RBBP6 (RB binding protein 6, ubiquitin ligase), Gallus gallus

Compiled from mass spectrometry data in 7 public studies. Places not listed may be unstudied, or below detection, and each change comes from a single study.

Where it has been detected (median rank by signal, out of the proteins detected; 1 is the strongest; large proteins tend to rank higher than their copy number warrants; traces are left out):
bursa of Fabricius (Gallus gallus with Reticuloendotheliosis virus) — rank 920 of 5600 (1 study)
DT40 cells — rank 2700 of 4100 (1 study)
midbrain — rank 3400 of 5800 (1 study)
liver — rank 3700 of 5300 (1 study)
chondrogenic micromass culture — rank 4000 of 5900 (1 study)

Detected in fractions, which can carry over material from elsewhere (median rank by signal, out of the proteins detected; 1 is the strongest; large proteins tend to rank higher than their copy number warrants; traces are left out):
DT40 cells, chromatin — rank 440 of 4200 (1 study)

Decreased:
chondrogenic micromass cultures from chicken embryonic limb bud chondroprogenitor cells; day 15 vs day 1 of chondrogenic culture: 1.6-fold (n=3)

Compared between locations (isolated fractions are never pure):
Gallus gallus embryo cells; migrasomes (collagen) vs cell body: 2.7-fold lower (n=3)
Gallus gallus embryo cells; migrasomes (trypsin) vs cell body: 2.7-fold lower (n=2)

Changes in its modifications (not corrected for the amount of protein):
S1239 phosphorylation (E1C4G3): chicken embryos (blastoderm); diapause (cold storage at 16 °C for about a week) vs fresh: 1.3-fold higher (n=3)
S1239 phosphorylation (E1C4G3): chicken embryos (blastoderm); 4 h incubation at 37.8 °C vs diapause: 1.6-fold lower (n=3)
S823 phosphorylation (E1C4G3): chicken embryos (blastoderm); cold storage at 16 °C for 1 day vs fresh: 1.4-fold lower (n=3)
S823 phosphorylation (E1C4G3): chicken embryos (blastoderm); diapause (cold storage at 16 °C for about a week) vs fresh: 1.6-fold lower (n=3)
S823 phosphorylation (E1C4G3): chicken embryos (blastoderm); 4 h incubation at 37.8 °C vs diapause: 1.8-fold higher (n=3)